SSNA1 – Microtubule nucleation factor SSNA1 in Chlamydomonas reinhardtii

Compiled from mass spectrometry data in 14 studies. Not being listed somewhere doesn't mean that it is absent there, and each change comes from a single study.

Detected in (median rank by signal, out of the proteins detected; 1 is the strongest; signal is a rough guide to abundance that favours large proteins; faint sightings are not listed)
* cultured cells: rank 1200 of 2800 (13 studies, middle half 1000 to 1300)

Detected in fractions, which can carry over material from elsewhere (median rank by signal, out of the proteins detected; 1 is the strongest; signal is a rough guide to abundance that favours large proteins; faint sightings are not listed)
* cilia: rank 33 of 940 (1 study)
* cultured cells, cilia: rank 220 of 820 (1 study)